# Staphylococcus aureus Mannitol-specific phosphotransferase enzyme IIA component (mtlA)

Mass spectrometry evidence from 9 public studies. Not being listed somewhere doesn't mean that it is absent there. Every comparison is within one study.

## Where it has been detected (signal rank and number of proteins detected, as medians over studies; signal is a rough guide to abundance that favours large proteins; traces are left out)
- cultured cells [no. 400 of 1100 (6 studies, 300 to 930)]

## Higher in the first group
- pooled human serum (2 h) vs RPMI 1640 medium (2 h), in Staphylococcus aureus strain BPH2760 cultured cells: 2.2-fold (n=6)
- crizotinib (0.5x MIC, 2 h) vs untreated, in S. aureus Newman cultured in TSB: 2.1-fold (n=3)
- 6 h vs 3 h of growth, in cells of Staphylococcus aureus USA300 LAC grown in TSB: 1.6-fold (n=4)
- 16 h vs 3 h of growth, in cells of Staphylococcus aureus USA300 LAC grown in TSB: 2.8-fold (n=4)
- cefazolin (16 µg/mL) vs untreated, in Staphylococcus aureus USA300 JE2 cultures in BHI broth: 1.7-fold (n=3)
- growth in milk vs growth on bovine serum, in Staphylococcus aureus JE2 (MRSA) cultures grown on agar: 2.1-fold (n=5)

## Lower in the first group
- 500 µM 2,2-dipyridyl (6 h) vs untreated, in Staphylococcus aureus USA300 LAC wild-type cells grown in TSB: 1.8-fold (n=3)
- 6 µM L15 (5 h) vs DMSO, in Staphylococcus aureus USA300 Lac (JE2) cells: 12-fold (n=4)
- growth on bovine serum vs growth on BHI, in Staphylococcus aureus JE2 (MRSA) cultures grown on agar: 6.3-fold (n=5)
- growth in milk vs growth on BHI, in Staphylococcus aureus JE2 (MRSA) cultures grown on agar: 3.2-fold (n=5)